**mntH (Divalent metal cation transporter MntH) in Flavobacterium johnsoniae**

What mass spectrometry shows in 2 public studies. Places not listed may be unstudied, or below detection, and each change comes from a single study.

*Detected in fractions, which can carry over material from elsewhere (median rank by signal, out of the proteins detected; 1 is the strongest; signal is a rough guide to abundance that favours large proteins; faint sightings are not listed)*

* cultured cells, membranes	#220 of 1800 (1 study)
* cultured cells, outer membrane	#350 of 1800 (1 study)
* cultured cells, soluble fraction	#580 of 2400 (1 study)